Title: Ig kappa chain V region Mem5 (P84750) in Mus musculus

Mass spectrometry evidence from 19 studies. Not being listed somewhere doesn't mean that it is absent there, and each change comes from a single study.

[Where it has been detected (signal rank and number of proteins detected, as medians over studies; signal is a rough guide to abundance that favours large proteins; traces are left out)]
ascites — #190 of 1500 (2 studies, 140 to 230)
bronchoalveolar lavage fluid — #190 of 1100 (1 study)
blood plasma — #240 of 760 (7 studies, 86 to 1600)
subcutaneous adipose tissue — #1300 of 6200 (2 studies, 1100 to 1400)
urine — #630 of 1300 (2 studies, 270 to 1000)
visceral adipose tissue — #1600 of 6300 (2 studies)
colon — #2400 of 8800 (1 study)
liver — #4000 of 6800 (2 studies, 3100 to 4900)

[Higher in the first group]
liver of adult male CD2F1 mice | C26 tumour-bearing cachexia vs PBS control, both vehicle-treated | 2.1x (n=4)

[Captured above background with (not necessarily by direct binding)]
anti-mAID pull-downs from nuclear extracts of mouse embryonic stem cells with endogenous BRD2-mAID-V5 | BRD2 (anti-mAID) pull-down vs IgG control | quantified only in BRD2 pull-down (n=3)